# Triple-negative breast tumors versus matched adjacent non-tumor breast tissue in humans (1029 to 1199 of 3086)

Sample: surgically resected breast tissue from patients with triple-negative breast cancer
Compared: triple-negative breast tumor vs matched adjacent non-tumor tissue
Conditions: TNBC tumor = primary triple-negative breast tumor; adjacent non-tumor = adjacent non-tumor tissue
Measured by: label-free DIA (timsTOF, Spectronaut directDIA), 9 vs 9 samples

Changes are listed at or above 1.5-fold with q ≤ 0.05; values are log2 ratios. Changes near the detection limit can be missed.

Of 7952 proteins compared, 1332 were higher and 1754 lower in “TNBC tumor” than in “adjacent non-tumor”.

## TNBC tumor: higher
{"symbol": "ACLY", "accession": "P53396", "description": "ATP-citrate synthase", "log2 fold change": "+1.0", "q": 0.0005}
{"symbol": "TOE1", "accession": "Q96GM8", "description": "Target of EGR1 protein 1", "log2 fold change": "+1.0", "q": 0.002}
{"symbol": "SERPINH1", "accession": "P50454", "description": "Serpin H1", "log2 fold change": "+1.0", "q": 0.001}
{"symbol": "MRPL39", "accession": "Q9NYK5", "description": "Large ribosomal subunit protein mL39", "log2 fold change": "+1.0", "q": 0.0006}
{"symbol": "ZNF428", "accession": "Q96B54", "description": "Zinc finger protein 428", "log2 fold change": "+1.0", "q": 0.003}
{"symbol": "MAGED1", "accession": "Q9Y5V3", "description": "Melanoma-associated antigen D1", "log2 fold change": "+1.0", "q": 0.003}
{"symbol": "NAMPT", "accession": "P43490", "description": "Nicotinamide phosphoribosyltransferase", "log2 fold change": "+1.0", "q": 0.003}
{"symbol": "TMEM65", "accession": "Q6PI78", "description": "Transmembrane protein 65", "log2 fold change": "+1.0", "q": 0.002}
{"symbol": "SRPK1", "accession": "Q96SB4", "description": "SRSF protein kinase 1", "log2 fold change": "+1.0", "q": 0.008}
{"symbol": "TRIM28", "accession": "Q13263", "description": "Transcription intermediary factor 1-beta", "log2 fold change": "+1.0", "q": 0.0005}
{"symbol": "PALLD", "accession": "Q8WX93", "description": "Palladin", "log2 fold change": "+1.0", "q": "8e-05"}
{"symbol": "COMTD1", "accession": "Q86VU5", "description": "Catechol O-methyltransferase domain-containing protein 1", "log2 fold change": "+1.0", "q": 0.0005}
{"symbol": "BCCIP", "accession": "Q9P287", "description": "BRCA2 and CDKN1A-interacting protein", "log2 fold change": "+1.0", "q": 0.0006}
{"symbol": "PLEKHA6", "accession": "Q9Y2H5", "description": "Pleckstrin homology domain-containing family A member 6", "log2 fold change": "+1.0", "q": 0.01}
{"symbol": "TM9SF2", "accession": "Q99805", "description": "Transmembrane 9 superfamily member 2", "log2 fold change": "+1.0", "q": "5e-05"}
{"symbol": "PRRC1", "accession": "Q96M27", "description": "Protein PRRC1", "log2 fold change": "+1.0", "q": 0.0001}
{"symbol": "SFRP4", "accession": "Q6FHJ7", "description": "Secreted frizzled-related protein 4", "log2 fold change": "+1.0", "q": 0.01}
{"symbol": "COX20", "accession": "Q5RI15", "description": "Cytochrome c oxidase assembly protein COX20, mitochondrial", "log2 fold change": "+1.0", "q": 0.0008}
{"symbol": "LYPLA2", "accession": "O95372", "description": "Acyl-protein thioesterase 2", "log2 fold change": "+1.0", "q": 0.0001}
{"symbol": "ATG5", "accession": "Q9H1Y0", "description": "Autophagy protein 5", "log2 fold change": "+1.0", "q": 0.004}
{"symbol": "IARS1", "accession": "P41252", "description": "Isoleucine--tRNA ligase, cytoplasmic", "log2 fold change": "+1.0", "q": 0.0001}
{"symbol": "PLIN3", "accession": "O60664", "description": "Perilipin-3", "log2 fold change": "+1.0", "q": 0.0004}
{"symbol": "CBFB", "accession": "Q13951", "description": "Core-binding factor subunit beta", "log2 fold change": "+1.0", "q": 0.0003}
{"symbol": "COPG2", "accession": "Q9UBF2", "description": "Coatomer subunit gamma-2", "log2 fold change": "+1.0", "q": 0.0004}
{"symbol": "EIF2A", "accession": "Q9BY44", "description": "Eukaryotic translation initiation factor 2A", "log2 fold change": "+1.0", "q": "3e-05"}
{"symbol": "RCOR1", "accession": "Q9UKL0", "description": "REST corepressor 1", "log2 fold change": "+1.0", "q": 0.005}
{"symbol": "LTBP2", "accession": "Q14767", "description": "Latent-transforming growth factor beta-binding protein 2", "log2 fold change": "+1.0", "q": 0.01}
{"symbol": "ATP8", "accession": "A0A344AJ71", "description": "ATP synthase complex subunit 8", "log2 fold change": "+1.0", "q": 0.003}
{"symbol": "MORC2", "accession": "Q9Y6X9", "description": "ATPase MORC2", "log2 fold change": "+1.0", "q": 0.01}
{"symbol": "YIPF3", "accession": "Q9GZM5", "description": "Protein YIPF3", "log2 fold change": "+1.0", "q": 0.007}
{"symbol": "CSNK1A1", "accession": "P48729", "description": "Casein kinase I isoform alpha", "log2 fold change": "+1.0", "q": 0.0008}
{"symbol": "COG5", "accession": "A0AAG2TDQ5", "description": "Conserved oligomeric Golgi complex subunit 5", "log2 fold change": "+1.0", "q": 0.0001}
{"symbol": "CAB39", "accession": "Q9Y376", "description": "Calcium-binding protein 39", "log2 fold change": "+1.0", "q": 0.002}
{"symbol": "SEC61G", "accession": "P60059", "description": "Protein transport protein Sec61 subunit gamma", "log2 fold change": "+1.0", "q": 0.002}
{"symbol": "NEU1", "accession": "Q99519", "description": "Sialidase-1", "log2 fold change": "+1.0", "q": 0.004}
{"symbol": "TMEM14C", "accession": "Q9P0S9", "description": "Transmembrane protein 14C", "log2 fold change": "+1.0", "q": 0.002}
{"symbol": "FAM20B", "accession": "O75063", "description": "Glycosaminoglycan xylosylkinase", "log2 fold change": "+1.0", "q": 0.0006}
{"symbol": "RPS25", "accession": "P62851", "description": "Small ribosomal subunit protein eS25", "log2 fold change": "+1.0", "q": 0.0006}
{"symbol": "TTC9C", "accession": "Q8N5M4", "description": "Tetratricopeptide repeat protein 9C", "log2 fold change": "+1.0", "q": 0.03}
{"symbol": "MYO6", "accession": "A0A1Y0BRN3", "description": "Unconventional myosin-VI", "log2 fold change": "+1.0", "q": 0.0008}
{"symbol": "THUMPD3", "accession": "Q9BV44", "description": "tRNA (guanine(6)-N(2))-methyltransferase THUMP3", "log2 fold change": "+1.0", "q": 0.0009}
{"symbol": "LGALS9", "accession": "O00182", "description": "Galectin-9", "log2 fold change": "+1.0", "q": 0.01}
{"symbol": "GORASP1", "accession": "Q9BQQ3", "description": "Golgi reassembly-stacking protein 1", "log2 fold change": "+1.0", "q": 0.006}
{"symbol": "MRPL40", "accession": "Q9NQ50", "description": "Large ribosomal subunit protein mL40", "log2 fold change": "+1.0", "q": 0.0008}
{"symbol": "DGCR8", "accession": "Q8WYQ5", "description": "Microprocessor complex subunit DGCR8", "log2 fold change": "+1.0", "q": 0.05}
{"symbol": "ALG3", "accession": "Q92685", "description": "Dol-P-Man:Man(5)GlcNAc(2)-PP-Dol alpha-1,3-mannosyltransferase", "log2 fold change": "+1.0", "q": 0.001}
{"symbol": "SCAP", "accession": "Q12770", "description": "Sterol regulatory element-binding protein cleavage-activating protein", "log2 fold change": "+1.0", "q": 0.007}
{"symbol": "RBX1", "accession": "P62877", "description": "E3 ubiquitin-protein ligase RBX1", "log2 fold change": "+1.0", "q": 0.003}
{"symbol": "NPNT", "accession": "Q6UXI9", "description": "Nephronectin", "log2 fold change": "+1.0", "q": 0.05}
{"symbol": "GMPPB", "accession": "Q9Y5P6", "description": "Mannose-1-phosphate guanylyltransferase catalytic subunit beta", "log2 fold change": "+1.0", "q": 0.0005}
{"symbol": "PAK4", "accession": "O96013", "description": "Serine/threonine-protein kinase PAK 4", "log2 fold change": "+1.0", "q": 0.0002}
{"symbol": "MRPL24", "accession": "Q96A35", "description": "Large ribosomal subunit protein uL24m", "log2 fold change": "+1.0", "q": 0.003}
{"symbol": "FCER1G", "accession": "P30273", "description": "High affinity immunoglobulin epsilon receptor subunit gamma", "log2 fold change": "+1.0", "q": 0.006}
{"symbol": "CSK", "accession": "P41240", "description": "Tyrosine-protein kinase CSK", "log2 fold change": "+1.0", "q": 0.0003}
{"symbol": "GBP2", "accession": "P32456", "description": "Guanylate-binding protein 2", "log2 fold change": "+0.9", "q": 0.002}
{"symbol": "XPNPEP3", "accession": "Q9NQH7", "description": "Xaa-Pro aminopeptidase 3", "log2 fold change": "+0.9", "q": 0.002}
{"symbol": "SLC29A3", "accession": "Q9BZD2", "description": "Equilibrative nucleoside transporter 3", "log2 fold change": "+0.9", "q": 0.01}
{"symbol": "TTLL12", "accession": "Q14166", "description": "Tubulin--tyrosine ligase-like protein 12", "log2 fold change": "+0.9", "q": 0.0004}
{"symbol": "IGSF3", "accession": "O75054", "description": "Immunoglobulin superfamily member 3", "log2 fold change": "+0.9", "q": 0.02}
{"symbol": "MAPKAPK2", "accession": "P49137", "description": "MAP kinase-activated protein kinase 2", "log2 fold change": "+0.9", "q": 0.001}
{"symbol": "COA7", "accession": "Q96BR5", "description": "Cytochrome c oxidase assembly factor 7", "log2 fold change": "+0.9", "q": 0.0001}
{"symbol": "RPL10", "accession": "F8W7C6", "description": "Ribosomal protein L10", "log2 fold change": "+0.9", "q": 0.0005}
{"symbol": "YIPF6", "accession": "Q96EC8", "description": "Protein YIPF6", "log2 fold change": "+0.9", "q": 0.001}
{"symbol": "ALDOA", "accession": "P04075", "description": "Fructose-bisphosphate aldolase A", "log2 fold change": "+0.9", "q": 0.0002}
{"symbol": "MICU1", "accession": "Q9BPX6", "description": "Calcium uptake protein 1, mitochondrial", "log2 fold change": "+0.9", "q": 0.02}
{"symbol": "EIF3M", "accession": "Q7L2H7", "description": "Eukaryotic translation initiation factor 3 subunit M", "log2 fold change": "+0.9", "q": 0.0004}
{"symbol": "BROX", "accession": "Q5VW32", "description": "BRO1 domain-containing protein BROX", "log2 fold change": "+0.9", "q": 0.002}
{"symbol": "MIPEP", "accession": "Q99797", "description": "Mitochondrial intermediate peptidase", "log2 fold change": "+0.9", "q": 0.0001}
{"symbol": "CLPX", "accession": "O76031", "description": "ATP-dependent clpX-like chaperone, mitochondrial", "log2 fold change": "+0.9", "q": 0.001}
{"symbol": "CFAP20", "accession": "Q9Y6A4", "description": "Cilia- and flagella-associated protein 20", "log2 fold change": "+0.9", "q": 0.001}
{"symbol": "PAXX", "accession": "Q9BUH6", "description": "Protein PAXX", "log2 fold change": "+0.9", "q": 0.0003}
{"symbol": "FAM3C", "accession": "Q92520", "description": "Protein FAM3C", "log2 fold change": "+0.9", "q": 0.0007}
{"symbol": "TMTC3", "accession": "Q6ZXV5", "description": "Protein O-mannosyl-transferase TMTC3", "log2 fold change": "+0.9", "q": 0.006}
{"symbol": "THUMPD1", "accession": "Q9NXG2", "description": "THUMP domain-containing protein 1", "log2 fold change": "+0.9", "q": 0.0006}
{"symbol": "DUS3L", "accession": "Q96G46", "description": "tRNA-dihydrouridine(47) synthase [NAD(P)(+)]-like", "log2 fold change": "+0.9", "q": 0.004}
{"symbol": "RNPEP", "accession": "Q9H4A4", "description": "Aminopeptidase B", "log2 fold change": "+0.9", "q": 0.006}
{"symbol": "SERBP1", "accession": "Q8NC51", "description": "SERPINE1 mRNA-binding protein 1", "log2 fold change": "+0.9", "q": 0.0009}
{"symbol": "RNPS1", "accession": "Q15287", "description": "RNA-binding protein with serine-rich domain 1", "log2 fold change": "+0.9", "q": 0.0009}
{"symbol": "MTHFD1L", "accession": "Q6UB35", "description": "Monofunctional C1-tetrahydrofolate synthase, mitochondrial", "log2 fold change": "+0.9", "q": 0.002}
{"symbol": "MMP14", "accession": "P50281", "description": "Matrix metalloproteinase-14", "log2 fold change": "+0.9", "q": 0.0003}
{"symbol": "IPO13", "accession": "O94829", "description": "Importin-13", "log2 fold change": "+0.9", "q": 0.004}
{"symbol": "TRAF2", "accession": "Q12933", "description": "TNF receptor-associated factor 2", "log2 fold change": "+0.9", "q": 0.002}
{"symbol": "IMPDH", "accession": "A0A994J749", "description": "Inosine-5'-monophosphate dehydrogenase", "log2 fold change": "+0.9", "q": 0.0004}
{"symbol": "EPRS1", "accession": "P07814", "description": "Bifunctional glutamate/proline--tRNA ligase", "log2 fold change": "+0.9", "q": 0.0001}
{"symbol": "CLSTN1", "accession": "O94985", "description": "Calsyntenin-1", "log2 fold change": "+0.9", "q": 0.003}
{"symbol": "YARS1", "accession": "P54577", "description": "Tyrosine--tRNA ligase, cytoplasmic", "log2 fold change": "+0.9", "q": "6e-05"}

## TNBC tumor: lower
{"gene or accession": "A0A5C2FW24", "protein": "IGL c844_light_IGLV3-21_IGLJ2", "log2 fold change": -2.2, "q": 0.0003}
{"gene or accession": "A0A5C2G711", "protein": "IGL c224_light_IGKV3-11_IGKJ4", "log2 fold change": -2.2, "q": "5e-06"}
{"gene or accession": "EPB41", "protein": "Protein 4.1", "log2 fold change": -2.2, "q": "3e-05"}
{"gene or accession": "A0A5C2FTV4", "protein": "IGL c408_light_IGKV3-20_IGKJ2", "log2 fold change": -2.2, "q": 0.0004}
{"gene or accession": "A0A5C2GGS8", "protein": "IG c894_heavy_IGHV3-30_IGHD3-3_IGHJ6", "log2 fold change": -2.2, "q": "4e-05"}
{"gene or accession": "VWF", "protein": "von Willebrand factor", "log2 fold change": -2.2, "q": "3e-06"}
{"gene or accession": "A0A5C2GBY4", "protein": "IGH + IGL c268_heavy_IGHV4-59B_IGHD2-2_IGHJ2", "log2 fold change": -2.2, "q": "4e-06"}
{"gene or accession": "GNG2", "protein": "Guanine nucleotide-binding protein G(I)/G(S)/G(O) subunit gamma-2", "log2 fold change": -2.2, "q": "3e-06"}
{"gene or accession": "CPN2", "protein": "Carboxypeptidase N subunit 2", "log2 fold change": -2.2, "q": "2e-06"}
{"gene or accession": "EFNB1", "protein": "Ephrin-B1", "log2 fold change": -2.2, "q": 0.0001}
{"gene or accession": "MGLL", "protein": "Monoglyceride lipase", "log2 fold change": -2.2, "q": "9e-06"}
{"gene or accession": "A0A5C2G062", "protein": "IGL c2552_light_IGLV4-69_IGLJ2", "log2 fold change": -2.2, "q": 0.0006}
{"gene or accession": "ZHX1", "protein": "Zinc fingers and homeoboxes protein 1", "log2 fold change": -2.2, "q": 0.0003}
{"gene or accession": "A0A5C2GIL6", "protein": "IG c660_heavy_IGHV3-13_IGHD6-13_IGHJ3", "log2 fold change": -2.2, "q": 0.002}
{"gene or accession": "A0A5C2FUE0", "protein": "IGL c608_light_IGKV1D-39_IGKJ2", "log2 fold change": -2.2, "q": "8e-06"}
{"gene or accession": "ABHD5", "protein": "1-acylglycerol-3-phosphate O-acyltransferase ABHD5", "log2 fold change": -2.2, "q": 0.0005}
{"gene or accession": "MYL4", "protein": "Myosin light chain 4", "log2 fold change": -2.2, "q": 0.003}
{"gene or accession": "A0A5C2GPS6", "protein": "IG c873_heavy_IGHV3-23_IGHD5-24_IGHJ4", "log2 fold change": -2.2, "q": "1e-05"}
{"gene or accession": "A0A5C2GK01", "protein": "IG c1003_heavy_IGHV3-30_IGHD5-12_IGHJ6", "log2 fold change": -2.2, "q": "6e-05"}
{"gene or accession": "A0A5C2G6P6", "protein": "IGH c262_heavy__IGHV1-2_IGHD6-19_IGHJ3", "log2 fold change": -2.2, "q": "7e-06"}
{"gene or accession": "A8K5T0", "protein": "Complement factor H", "log2 fold change": -2.2, "q": "7e-06"}
{"gene or accession": "A0A5C2GNU3", "protein": "IG c227_heavy_IGHV3-53_IGHD3-10_IGHJ4", "log2 fold change": -2.2, "q": "9e-06"}
{"gene or accession": "A0A5C2FYM3", "protein": "IGL c2071_light_IGKV4-1_IGKJ1", "log2 fold change": -2.2, "q": "7e-06"}
{"gene or accession": "A1BG", "protein": "Alpha-1B-glycoprotein", "log2 fold change": -2.2, "q": "3e-06"}
{"gene or accession": "A0A125U0V1", "protein": "MS-F1 heavy chain variable region", "log2 fold change": -2.2, "q": "3e-06"}
{"gene or accession": "A0A5C2FTW7", "protein": "IGL c14_light_IGKV1-5_IGKJ5", "log2 fold change": -2.2, "q": "7e-06"}
{"gene or accession": "A0A679K5L3", "protein": "ACX73", "log2 fold change": -2.2, "q": "2e-06"}
{"gene or accession": "A0A7T0LNX4", "protein": "Immunglobulin heavy chain variable region", "log2 fold change": -2.2, "q": "3e-05"}
{"gene or accession": "A0A5C2GI16", "protein": "IGH + IGL c395_heavy_IGHV3-15_IGHD4-17_IGHJ4", "log2 fold change": -2.2, "q": "3e-06"}
{"gene or accession": "A0A7S5C098", "protein": "IGH c1626_heavy_IGHV3-33_IGHD3-16_IGHJ2", "log2 fold change": -2.2, "q": "9e-05"}
{"gene or accession": "PNMA1", "protein": "Paraneoplastic antigen Ma1", "log2 fold change": -2.2, "q": 0.0002}
{"gene or accession": "GNG7", "protein": "Guanine nucleotide-binding protein G(I)/G(S)/G(O) subunit gamma-7", "log2 fold change": -2.2, "q": "1e-05"}
{"gene or accession": "A0A5C2FUU0", "protein": "IGL c771_light_IGKV2D-28_IGKJ5", "log2 fold change": -2.2, "q": "5e-06"}
{"gene or accession": "A0A5C2GJG1", "protein": "IG c213_heavy_IGHV3-21_IGHD3-3_IGHJ4", "log2 fold change": -2.2, "q": "4e-05"}
{"gene or accession": "GP6", "protein": "Platelet glycoprotein VI", "log2 fold change": -2.2, "q": 0.0005}
{"gene or accession": "MYH11", "protein": "Myosin-11", "log2 fold change": -2.1, "q": 0.0001}
{"gene or accession": "OLFM4", "protein": "Olfactomedin-4", "log2 fold change": -2.1, "q": "9e-05"}
{"gene or accession": "A0A5C2FWC2", "protein": "IGL c486_light_IGKV3-20_IGKJ2", "log2 fold change": -2.1, "q": "2e-05"}
{"gene or accession": "A0A5C2GJI3", "protein": "IG c881_heavy_IGHV3-21_IGHD6-6_IGHJ4", "log2 fold change": -2.1, "q": "2e-06"}
{"gene or accession": "A0A5C2FYE4", "protein": "IGL c1674_light_IGKV3-11_IGKJ2", "log2 fold change": -2.1, "q": "2e-06"}
{"gene or accession": "A0A5C2FZ94", "protein": "IGL c2242_light_IGLV1-51_IGLJ3", "log2 fold change": -2.1, "q": "3e-06"}
{"gene or accession": "A0A5C2G611", "protein": "IGH c396_heavy__IGHV3-11_IGHD3-22_IGHJ6", "log2 fold change": -2.1, "q": "5e-06"}
{"gene or accession": "MMP1", "protein": "Interstitial collagenase", "log2 fold change": -2.1, "q": 0.009}
{"gene or accession": "A0A5C2GDU0", "protein": "IGH c141_heavy__IGHV5-51_IGHD3-22_IGHJ4", "log2 fold change": -2.1, "q": "3e-05"}
{"gene or accession": "A0A5C2FVX9", "protein": "IGL c972_light_IGLV8-61_IGLJ3", "log2 fold change": -2.1, "q": "2e-06"}
{"gene or accession": "A0A5C2FUV7", "protein": "IGL c659_light_IGKV3-20_IGKJ4", "log2 fold change": -2.1, "q": "5e-06"}
{"gene or accession": "COL4A1", "protein": "Collagen alpha-1(IV) chain", "log2 fold change": -2.1, "q": 0.0004}
{"gene or accession": "A0A5C2GRJ5", "protein": "IG c1513_heavy_IGHV3-7_IGHD2-2_IGHJ4", "log2 fold change": -2.1, "q": 0.003}
{"gene or accession": "A0A5C2GV66", "protein": "IG c1455_light_IGKV1D-39_IGKJ1", "log2 fold change": -2.1, "q": "5e-05"}
{"gene or accession": "A0A5C2FT21", "protein": "IGL c650_light_IGKV3-15_IGKJ1", "log2 fold change": -2.1, "q": "5e-06"}
{"gene or accession": "A0A5C2FXS7", "protein": "IGL c57_light_IGKV3-20_IGKJ1", "log2 fold change": -2.1, "q": "2e-06"}
{"gene or accession": "A0A5C2FX54", "protein": "IGL c1549_light_IGKV1D-39_IGKJ1", "log2 fold change": -2.1, "q": 0.0002}
{"gene or accession": "A0A7S5BY64", "protein": "IGH c553_heavy_IGHV3-49_IGHD3-10_IGHJ5", "log2 fold change": -2.1, "q": 0.0005}
{"gene or accession": "A0A5C2FY02", "protein": "IGL c1908_light_IGLV3-25_IGLJ1", "log2 fold change": -2.1, "q": "2e-05"}
{"gene or accession": "A0A7S5C0J8", "protein": "IGH c1314_heavy_IGHV3-33_IGHD3-16_IGHJ1", "log2 fold change": -2.1, "q": 0.0001}
{"gene or accession": "A0A7S5C614", "protein": "IGH c2575_heavy_IGHV3-9_IGHD6-13_IGHJ3", "log2 fold change": -2.1, "q": 0.0003}
{"gene or accession": "PTGDS", "protein": "Prostaglandin-H2 D-isomerase", "log2 fold change": -2.1, "q": "5e-05"}
{"gene or accession": "NPR1", "protein": "Atrial natriuretic peptide receptor 1", "log2 fold change": -2.1, "q": 0.01}
{"gene or accession": "A0A5C2GM54", "protein": "IG c595_heavy_IGHV5-51_IGHD2-2_IGHJ4", "log2 fold change": -2.1, "q": "2e-06"}
{"gene or accession": "A0A5C2G5B9", "protein": "IGH c110_heavy__IGHV4-4_IGHD3-22_IGHJ3", "log2 fold change": -2.1, "q": "4e-05"}
{"gene or accession": "DKFZp686G11190", "protein": "Uncharacterized protein DKFZp686G11190", "log2 fold change": -2.1, "q": "2e-05"}
{"gene or accession": "A0A5C2GJK5", "protein": "IG c281_light_IGKV3-15_IGKJ4", "log2 fold change": -2.1, "q": "2e-06"}
{"gene or accession": "A0A5C2G3I9", "protein": "IGL c3848_light_IGLV6-57_IGLJ3", "log2 fold change": -2.1, "q": 0.002}
{"gene or accession": "CDR2L", "protein": "Cerebellar degeneration-related protein 2-like", "log2 fold change": -2.1, "q": 0.04}
{"gene or accession": "EGFR", "protein": "Epidermal growth factor receptor", "log2 fold change": -2.1, "q": "4e-05"}
{"gene or accession": "A0A7S5ETM0", "protein": "IGH c721_heavy_IGHV4-39_IGHD3-10_IGHJ4", "log2 fold change": -2.1, "q": 0.0004}
{"gene or accession": "A0A5C2GFG2", "protein": "IG c536_heavy_IGHV3-74_IGHD3-3_IGHJ6", "log2 fold change": -2.1, "q": "1e-05"}
{"gene or accession": "A0A7S5C3B1", "protein": "IGH c3428_heavy_IGHV3-48_IGHD6-13_IGHJ4", "log2 fold change": -2.1, "q": "3e-06"}
{"gene or accession": "A0A7S5EXS2", "protein": "IGH c2088_heavy_IGHV3-7_IGHD3-3_IGHJ4", "log2 fold change": -2.1, "q": 0.01}
{"gene or accession": "A8KAP5", "protein": "cDNA FLJ76426, highly similar to Homo sapiens intercellular adhesion molecule 2 (ICAM2), mRNA", "log2 fold change": -2.1, "q": "6e-06"}
{"gene or accession": "A0A5C2G032", "protein": "IGL c2542_light_IGLV7-43_IGLJ1", "log2 fold change": -2.1, "q": "2e-06"}
{"gene or accession": "FGA", "protein": "Fibrinogen alpha chain", "log2 fold change": -2.1, "q": "3e-06"}
{"gene or accession": "A0A5C2GNN0", "protein": "IG c1082_heavy_IGHV3-9_IGHD5-18_IGHJ4", "log2 fold change": -2.1, "q": 0.003}
{"gene or accession": "A0A5C2FYU0", "protein": "IGL c2072_light_IGKV4-1_IGKJ1", "log2 fold change": -2.1, "q": "1e-05"}
{"gene or accession": "SNCA", "protein": "Alpha-synuclein", "log2 fold change": -2.1, "q": "9e-05"}
{"gene or accession": "A0A5C2GBF1", "protein": "IGL c41_light_IGLV3-9_IGLJ3", "log2 fold change": -2.1, "q": "8e-05"}
{"gene or accession": "A0A7S5C3C5", "protein": "IGH c3087_heavy_IGHV3-43_IGHD2-15_IGHJ6", "log2 fold change": -2.1, "q": "6e-05"}
{"gene or accession": "ABLIM3", "protein": "Actin-binding LIM protein 3", "log2 fold change": -2.1, "q": 0.0001}
{"gene or accession": "A0A5C2GVU8", "protein": "IG c677_heavy_IGHV5-51_IGHD3-22_IGHJ4", "log2 fold change": -2.1, "q": "3e-06"}
{"gene or accession": "A0A5C2G1Q1", "protein": "IGL c2386_light_IGKV1-27_IGKJ5", "log2 fold change": -2.1, "q": 0.0002}
{"gene or accession": "A0A5C2GBB8", "protein": "IGH + IGL c8_heavy_IGHV1-2_IGHD3-10_IGHJ6", "log2 fold change": -2.1, "q": "2e-06"}
{"gene or accession": "GPM6B", "protein": "Glycoprotein M6B", "log2 fold change": -2.1, "q": 0.0006}
{"gene or accession": "ALDH1A2", "protein": "Retinal dehydrogenase 2", "log2 fold change": -2.1, "q": 0.0001}
{"gene or accession": "A0A7S5C2Y9", "protein": "IGH c3146_heavy_IGHV4-39_IGHD2-15_IGHJ4", "log2 fold change": -2.1, "q": "1e-05"}
{"gene or accession": "A0A5C2FX62", "protein": "IGL c1442_light_IGKV1-12_IGKJ4", "log2 fold change": -2.1, "q": 0.0003}